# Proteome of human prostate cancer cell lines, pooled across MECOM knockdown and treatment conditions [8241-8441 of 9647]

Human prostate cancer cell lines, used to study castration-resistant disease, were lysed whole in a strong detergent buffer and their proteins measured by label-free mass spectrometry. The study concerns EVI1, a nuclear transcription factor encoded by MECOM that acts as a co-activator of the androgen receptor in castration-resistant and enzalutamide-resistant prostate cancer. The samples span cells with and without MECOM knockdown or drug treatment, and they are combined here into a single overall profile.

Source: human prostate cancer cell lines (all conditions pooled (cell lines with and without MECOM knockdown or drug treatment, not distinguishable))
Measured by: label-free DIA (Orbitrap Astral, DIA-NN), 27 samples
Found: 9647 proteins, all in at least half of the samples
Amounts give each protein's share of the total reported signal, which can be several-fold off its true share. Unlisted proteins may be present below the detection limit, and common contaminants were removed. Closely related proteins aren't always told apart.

Fibroblast growth factor receptor 1 (FGFR1) [P11362]: 2.8 ppm, found in 25 of 27; Protein downstream neighbor of Son (DONSON) [Q9NYP3]: 2.8 ppm, found in 26 of 27; Transcription factor Ovo-like 2 (OVOL2) [Q9BRP0]: 2.8 ppm; Interferon regulatory factor 5 (IRF5) [Q13568]: 2.8 ppm; Bcl-2-binding component 3, isoforms 1/2 (BBC3) [Q9BXH1]: 2.8 ppm; Transmembrane protein 101 (TMEM101) [Q96IK0]: 2.8 ppm, found in 26 of 27; Carbohydrate deacetylase (YDJC) [A8MPS7]: 2.8 ppm, found in 23 of 27; Mitochondrial pyruvate carrier 1 (MPC1) [Q9Y5U8]: 2.8 ppm, found in 26 of 27; Rho GTPase-activating protein 26 (ARHGAP26) [Q9UNA1]: 2.8 ppm; Neuroligin-1 (NLGN1) [Q8N2Q7]: 2.8 ppm, found in 22 of 27; ERC protein 2 (ERC2) [O15083]: 2.8 ppm, found in 23 of 27; GAS2-like protein 3 (GAS2L3) [Q86XJ1]: 2.8 ppm.
Tubulin epsilon and delta complex protein 2 (TEDC2) [Q7L2K0]: 2.8 ppm; E3 ubiquitin ligase TRAF3IP2 (TRAF3IP2) [O43734]: 2.8 ppm; Cullin-9 (CUL9) [Q8IWT3]: 2.8 ppm; Sorting nexin-16 (SNX16) [P57768]: 2.8 ppm; Zinc finger protein 710 (ZNF710) [Q8N1W2]: 2.8 ppm; DNA-directed RNA polymerase III subunit RPC8 (POLR3H) [Q9Y535]: 2.8 ppm; Rap guanine nucleotide exchange factor 5 (RAPGEF5) [Q92565]: 2.8 ppm, found in 25 of 27; Chromodomain-helicase-DNA-binding protein 9 (CHD9) [Q3L8U1]: 2.8 ppm; Insulin-like growth factor-binding protein 3 receptor (TMEM219) [Q86XT9]: 2.8 ppm; Collagen alpha-5(IV) chain (COL4A5) [P29400]: 2.8 ppm; Protein DOP1B (DOP1B) [Q9Y3R5]: 2.8 ppm, found in 17 of 27; Trans-3-hydroxy-L-proline dehydratase (L3HYPDH) [Q96EM0]: 2.8 ppm, found in 22 of 27.
Leucine-rich repeat and fibronectin type III domain-containing protein 1 (LRFN1) [Q9P244]: 2.8 ppm; Supervillin (SVIL) [O95425]: 2.8 ppm, found in 18 of 27; Dynein axonemal assembly factor 3 (DNAAF3) [Q8N9W5]: 2.8 ppm, found in 20 of 27; Ankyrin repeat domain-containing protein 13C (ANKRD13C) [Q8N6S4]: 2.8 ppm, found in 25 of 27; DNA excision repair protein ERCC-8 (ERCC8) [Q13216]: 2.8 ppm, found in 25 of 27; Protein FAM161A (FAM161A) [Q3B820]: 2.8 ppm; S-adenosylmethionine decarboxylase proenzyme (AMD1) [P17707]: 2.8 ppm, found in 26 of 27; Ceramide glucosyltransferase (UGCG) [Q16739]: 2.8 ppm; Muscarinic acetylcholine receptor M3 (CHRM3) [P20309]: 2.8 ppm, found in 20 of 27; E3 ubiquitin-protein ligase RNF216 (RNF216) [Q9NWF9]: 2.8 ppm, found in 26 of 27; Protocadherin-11 X-linked (PCDH11X) [Q9BZA7]: 2.8 ppm, found in 22 of 27; tRNA (cytosine(38)-C(5))-methyltransferase (TRDMT1) [O14717]: 2.8 ppm.
Mineralocorticoid receptor (NR3C2) [P08235]: 2.8 ppm; Kelch domain-containing protein 10 (KLHDC10) [Q6PID8]: 2.8 ppm; Serine/threonine/tyrosine-interacting-like protein 2 (STYXL2) [Q5VZP5]: 2.8 ppm, found in 21 of 27; Battenin (CLN3) [Q13286]: 2.8 ppm; X-linked retinitis pigmentosa GTPase regulator (RPGR) [Q92834]: 2.8 ppm; F-BAR and double SH3 domains protein 1 (FCHSD1) [Q86WN1]: 2.8 ppm, found in 23 of 27; Zinc finger protein 670 (ZNF670) [Q9BS34]: 2.8 ppm; Protein tweety homolog 2 (TTYH2) [Q9BSA4]: 2.8 ppm; Alpha-mannosidase 2x (MAN2A2) [P49641]: 2.8 ppm; Coiled-coil domain-containing protein 138 (CCDC138) [Q96M89]: 2.8 ppm, found in 26 of 27; Zinc finger protein 40 (HIVEP1) [P15822]: 2.8 ppm; Ras GTPase-activating protein 4 (RASA4) [O43374]: 2.7 ppm, found in 26 of 27.
Zinc finger protein 131 (ZNF131) [P52739]: 2.7 ppm; E3 ubiquitin-protein ligase CHFR (CHFR) [Q96EP1]: 2.7 ppm; Zinc finger protein 597 (ZNF597) [Q96LX8]: 2.7 ppm; Nicotinamide/nicotinic acid mononucleotide adenylyltransferase 3 (NMNAT3) [Q96T66]: 2.7 ppm, found in 23 of 27; Tsukushi (TSKU) [Q8WUA8]: 2.7 ppm; Interferon gamma receptor 1 (IFNGR1) [P15260]: 2.7 ppm; Dynein axonemal intermediate chain 7 (DNAI7) [Q6TDU7]: 2.7 ppm, found in 22 of 27; Protein AMN1 homolog (AMN1) [Q8IY45]: 2.7 ppm, found in 23 of 27; Tubulin delta chain (TUBD1) [Q9UJT1]: 2.7 ppm; Sterile alpha motif domain-containing protein 12 (SAMD12) [Q8N8I0]: 2.7 ppm; Mitochondrial S-adenosylmethionine carrier protein (SLC25A26) [Q70HW3]: 2.7 ppm; Homeobox protein SIX5 (SIX5) [Q8N196]: 2.7 ppm.
Teneurin-3 (TENM3) [Q9P273]: 2.7 ppm, found in 19 of 27; Choline transporter-like protein 4 (SLC44A4) [Q53GD3]: 2.7 ppm, found in 18 of 27; Ceramide synthase 4 (CERS4) [Q9HA82]: 2.7 ppm, found in 22 of 27; PH domain leucine-rich repeat-containing protein phosphatase 1 (PHLPP1) [O60346]: 2.7 ppm; Amine oxidase [flavin-containing] B (MAOB) [P27338]: 2.7 ppm, found in 23 of 27; Intraflagellar transport protein 80 homolog (IFT80) [Q9P2H3]: 2.7 ppm; Endophilin-A3 (SH3GL3) [Q99963]: 2.7 ppm, found in 17 of 27; La-related protein 6 (LARP6) [Q9BRS8]: 2.7 ppm, found in 18 of 27; Palmitoyltransferase ZDHHC14 (ZDHHC14) [Q8IZN3]: 2.7 ppm, found in 26 of 27; E3 ubiquitin-protein ligase RNF146 (RNF146) [Q9NTX7]: 2.7 ppm; Nuclear receptor-interacting protein 1 (NRIP1) [P48552]: 2.7 ppm; Mitochondrial peptide methionine sulfoxide reductase (MSRA) [Q9UJ68]: 2.7 ppm.
Transmembrane protein 161B (TMEM161B) [Q8NDZ6]: 2.7 ppm; Kelch-like protein 20 (KLHL20) [Q9Y2M5]: 2.7 ppm; E3 ubiquitin-protein ligase Topors (TOPORS) [Q9NS56]: 2.7 ppm; RNA 2'-O-methyltransferase FBLL1 (FBLL1) [A6NHQ2]: 2.7 ppm, found in 20 of 27; RING finger protein 37 (UBOX5) [O94941]: 2.7 ppm; Solute carrier family 4 member 11 (SLC4A11) [Q8NBS3]: 2.7 ppm, found in 21 of 27; G patch domain-containing protein 2-like (GPATCH2L) [Q9NWQ4]: 2.7 ppm; Pre-B-cell leukemia transcription factor 3 (PBX3) [P40426]: 2.7 ppm, found in 26 of 27; Ephrin type-A receptor 6 (EPHA6) [Q9UF33]: 2.7 ppm, found in 22 of 27; Methionine-R-sulfoxide reductase B3 (MSRB3) [Q8IXL7]: 2.7 ppm, found in 22 of 27; Potassium voltage-gated channel subfamily KQT member 5 (KCNQ5) [Q9NR82]: 2.7 ppm; Mitochondrial dynamics protein MID49 (MIEF2) [Q96C03]: 2.7 ppm, found in 26 of 27.
Protein mono-ADP-ribosyltransferase PARP14 (PARP14) [Q460N5]: 2.7 ppm, found in 22 of 27; Protein AF-10 (MLLT10) [P55197]: 2.7 ppm; Coiled-coil domain-containing protein 28A (CCDC28A) [Q8IWP9]: 2.7 ppm; DNA-binding protein SATB1 (SATB1) [Q01826]: 2.7 ppm, found in 19 of 27; Zinc finger protein 282 (ZNF282) [Q9UDV7]: 2.7 ppm; Zinc finger protein 82 homolog (ZFP82) [Q8N141]: 2.7 ppm; G1/S-specific cyclin-E2 (CCNE2) [O96020]: 2.7 ppm; SCL-interrupting locus protein (STIL) [Q15468]: 2.7 ppm; Zinc finger protein 557 (ZNF557) [Q8N988]: 2.7 ppm; Zinc finger protein 589 (ZNF589) [Q86UQ0]: 2.7 ppm, found in 26 of 27; Ubiquitin-like protein 3 (UBL3) [O95164]: 2.7 ppm, found in 26 of 27; BTB/POZ domain-containing protein KCTD2 (KCTD2) [Q14681]: 2.7 ppm.
Zinc finger protein 408 (ZNF408) [Q9H9D4]: 2.7 ppm; Long-chain-fatty-acid--CoA ligase 6 (ACSL6) [Q9UKU0]: 2.7 ppm, found in 25 of 27; Extracellular superoxide dismutase [Cu-Zn] (SOD3) [P08294]: 2.7 ppm, found in 17 of 27; Protocadherin beta-7 (PCDHB7) [Q9Y5E2]: 2.7 ppm, found in 16 of 27; Protein cramped-like (CRAMP1) [Q96RY5]: 2.7 ppm; Paraneoplastic antigen-like protein 6A (PNMA6A) [P0CW24]: 2.7 ppm, found in 24 of 27; Nectin-4 (NECTIN4) [Q96NY8]: 2.7 ppm; WASH complex subunit 2C (WASHC2C) [Q9Y4E1]: 2.6 ppm; STEAP1 protein (STEAP1) [Q9UHE8]: 2.6 ppm, found in 22 of 27; Tetraspanin-9 (TSPAN9) [O75954]: 2.6 ppm, found in 18 of 27; Zinc finger protein 195 (ZNF195) [O14628]: 2.6 ppm; F-box/LRR-repeat protein 4 (FBXL4) [Q9UKA2]: 2.6 ppm.
ER degradation-enhancing alpha-mannosidase-like protein 2 (EDEM2) [Q9BV94]: 2.6 ppm; Adenosine 3'-phospho 5'-phosphosulfate transporter 2 (SLC35B3) [Q9H1N7]: 2.6 ppm; A-kinase anchor protein 12 (AKAP12) [Q02952]: 2.6 ppm, found in 26 of 27; UPF0547 protein C16orf87 (C16orf87) [Q6PH81]: 2.6 ppm; Pantothenate kinase 1 (PANK1) [Q8TE04]: 2.6 ppm; Protein argonaute-4 (AGO4) [Q9HCK5]: 2.6 ppm, found in 24 of 27; N-acetyllactosaminide beta-1,3-N-acetylglucosaminyltransferase 2 (B3GNT2) [Q9NY97]: 2.6 ppm; Forkhead box protein O3B (FOXO3B) [A0A2Z4LIS9]: 2.6 ppm; U6 snRNA (guanine-N(2))-methyltransferase THUMPD2 (THUMPD2) [Q9BTF0]: 2.6 ppm; CUE domain-containing protein 1 (CUEDC1) [Q9NWM3]: 2.6 ppm; Transmembrane protein 183A (TMEM183A) [Q8IXX5]: 2.6 ppm; Connector enhancer of kinase suppressor of ras 3 (CNKSR3) [Q6P9H4]: 2.6 ppm.
Protein POF1B (POF1B) [Q8WVV4]: 2.6 ppm, found in 21 of 27; Zinc finger protein 358 (ZNF358) [Q9NW07]: 2.6 ppm, found in 26 of 27; Protein FAM117A (FAM117A) [Q9C073]: 2.6 ppm; Dolichyldiphosphatase 1 (DOLPP1) [Q86YN1]: 2.6 ppm; Protocadherin alpha-10 (PCDHA10) [Q9Y5I2]: 2.6 ppm, found in 21 of 27; Serologically defined colon cancer antigen 8 (SDCCAG8) [Q86SQ7]: 2.6 ppm; G patch domain and ankyrin repeat-containing protein 1 (GPANK1) [O95872]: 2.6 ppm; Sp110 nuclear body protein (SP110) [Q9HB58]: 2.6 ppm, found in 26 of 27; Zinc finger protein 566 (ZNF566) [Q969W8]: 2.6 ppm; Sodium channel and clathrin linker 1 (SCLT1) [Q96NL6]: 2.6 ppm; Adiponectin receptor protein 1 (ADIPOR1) [Q96A54]: 2.6 ppm; Transcription factor Sp6 (SP6) [Q3SY56]: 2.6 ppm, found in 25 of 27.
Sorting nexin-21 (SNX21) [Q969T3]: 2.6 ppm; Zinc finger protein 587 (ZNF587) [Q96SQ5]: 2.6 ppm; Dual specificity testis-specific protein kinase 2 (TESK2) [Q96S53]: 2.6 ppm, found in 26 of 27; Growth/differentiation factor 15 (GDF15) [Q99988]: 2.6 ppm, found in 15 of 27; CAP-Gly domain-containing linker protein 2 (CLIP2) [Q9UDT6]: 2.6 ppm; Sorting nexin-32 (SNX32) [Q86XE0]: 2.6 ppm, found in 18 of 27; Protein SLX4IP (SLX4IP) [Q5VYV7]: 2.6 ppm; Nectin-3 (NECTIN3) [Q9NQS3]: 2.6 ppm; Tripartite motif-containing protein 2 (TRIM2) [Q9C040]: 2.6 ppm; Ataxin-7-like protein 3 (ATXN7L3) [Q14CW9]: 2.6 ppm; Microtubule-associated serine/threonine-protein kinase 1 (MAST1) [Q9Y2H9]: 2.6 ppm; Polypeptide N-acetylgalactosaminyltransferase 16 (GALNT16) [Q8N428]: 2.6 ppm, found in 19 of 27.
SLC2A4 regulator (SLC2A4RG) [Q9NR83]: 2.6 ppm, found in 21 of 27; Endothelial protein C receptor (PROCR) [Q9UNN8]: 2.6 ppm; DNA helicase MCM9 (MCM9) [Q9NXL9]: 2.6 ppm; Chondroitin sulfate proteoglycan 4 (CSPG4) [Q6UVK1]: 2.6 ppm, found in 21 of 27; Zinc finger protein 184 (ZNF184) [Q99676]: 2.6 ppm; Dihydropyrimidine dehydrogenase [NADP(+)] (DPYD) [Q12882]: 2.6 ppm, found in 26 of 27; Bifunctional peptidase and arginyl-hydroxylase JMJD5 (KDM8) [Q8N371]: 2.6 ppm; RING finger protein 145 (RNF145) [Q96MT1]: 2.6 ppm; F-box only protein 6 (FBXO6) [Q9NRD1]: 2.6 ppm; Ras-associating and dilute domain-containing protein (RADIL) [Q96JH8]: 2.6 ppm, found in 19 of 27; TBC1 domain family member 16 (TBC1D16) [Q8TBP0]: 2.5 ppm; Mitogen-activated protein kinase kinase kinase 1 (MAP3K1) [Q13233]: 2.5 ppm.
Zinc finger protein 611 (ZNF611) [Q8N823]: 2.5 ppm; AMMECR1-like protein (AMMECR1L) [Q6DCA0]: 2.5 ppm; Zinc finger protein 419 (ZNF419) [Q96HQ0]: 2.5 ppm, found in 22 of 27; Ankyrin repeat and SAM domain-containing protein 3 (ANKS3) [Q6ZW76]: 2.5 ppm, found in 22 of 27; Zinc finger protein 480 (ZNF480) [Q8WV37]: 2.5 ppm; Zinc finger protein 224 (ZNF224) [Q9NZL3]: 2.5 ppm, found in 25 of 27; Ribitol-5-phosphate transferase FKTN (FKTN) [O75072]: 2.5 ppm; Protein EFR3 homolog B (EFR3B) [Q9Y2G0]: 2.5 ppm, found in 23 of 27; Forkhead box protein M1 (FOXM1) [Q08050]: 2.5 ppm; Zinc finger protein 799 (ZNF799) [Q96GE5]: 2.5 ppm; Thyroid hormone receptor alpha (THRA) [P10827]: 2.5 ppm; Inactive phospholipase C-like protein 2 (PLCL2) [Q9UPR0]: 2.5 ppm.
Leiomodin-1 (LMOD1) [P29536]: 2.5 ppm, found in 20 of 27; WD repeat, SAM and U-box domain-containing protein 1 (WDSUB1) [Q8N9V3]: 2.5 ppm; Intraflagellar transport protein 43 homolog (IFT43) [Q96FT9]: 2.5 ppm; Rab11 family-interacting protein 4 (RAB11FIP4) [Q86YS3]: 2.5 ppm; Hepatocyte nuclear factor 4-gamma (HNF4G) [Q14541]: 2.5 ppm, found in 26 of 27; Protein DGCR6L (DGCR6L) [Q9BY27]: 2.5 ppm; Apolipoprotein E (APOE) [P02649]: 2.5 ppm, found in 26 of 27; Sialidase-3 (NEU3) [Q9UQ49]: 2.5 ppm; Glycerate kinase (GLYCTK) [Q8IVS8]: 2.5 ppm, found in 25 of 27; Ligand-dependent nuclear receptor corepressor-like protein (LCORL) [Q8N3X6]: 2.5 ppm, found in 25 of 27; Proline-rich protein 11 (PRR11) [Q96HE9]: 2.5 ppm; ATP synthase F(0) complex subunit 8 (MT-ATP8) [P03928]: 2.5 ppm, found in 26 of 27.
Ubl carboxyl-terminal hydrolase 18 (USP18) [Q9UMW8]: 2.5 ppm; Zinc finger protein 275 (ZNF275) [Q9NSD4]: 2.5 ppm; Zinc finger protein 250 (ZNF250) [P15622]: 2.5 ppm; Metal transporter CNNM2 (CNNM2) [Q9H8M5]: 2.5 ppm, found in 14 of 27; WASP homolog-associated protein with actin, membranes and microtubules (WHAMM) [Q8TF30]: 2.5 ppm; Leucine zipper putative tumor suppressor 2 (LZTS2) [Q9BRK4]: 2.5 ppm; Mediator of RNA polymerase II transcription subunit 11 (MED11) [Q9P086]: 2.5 ppm, found in 26 of 27; Leucine-rich repeat-containing G-protein coupled receptor 5 (LGR5) [O75473]: 2.5 ppm, found in 14 of 27; DDB1- and CUL4-associated factor 4 (DCAF4) [Q8WV16]: 2.5 ppm; B-cell lymphoma 6 protein (BCL6) [P41182]: 2.5 ppm; Protoheme IX farnesyltransferase, mitochondrial (COX10) [Q12887]: 2.5 ppm, found in 26 of 27; Metalloproteinase inhibitor 1 (TIMP1) [P01033]: 2.5 ppm, found in 18 of 27.
Inactive histone-lysine N-methyltransferase 2E (KMT2E) [Q8IZD2]: 2.5 ppm; G-protein coupled receptor family C group 5 member B (GPRC5B) [Q9NZH0]: 2.5 ppm, found in 19 of 27; Partitioning defective 3 homolog B (PARD3B) [Q8TEW8]: 2.5 ppm; Ras-related protein Rab-40C (RAB40C) [Q96S21]: 2.5 ppm; Histone deacetylase complex subunit SAP30L (SAP30L) [Q9HAJ7]: 2.5 ppm, found in 24 of 27; Tigger transposable element-derived protein 5 (TIGD5) [Q53EQ6]: 2.5 ppm; FH2 domain-containing protein 1 (FHDC1) [Q9C0D6]: 2.5 ppm; Coiled-coil domain-containing protein 9B (CCDC9B) [Q6ZUT6]: 2.5 ppm, found in 21 of 27; Cysteine-rich tail protein 1 (CYSRT1) [A8MQ03]: 2.5 ppm, found in 20 of 27.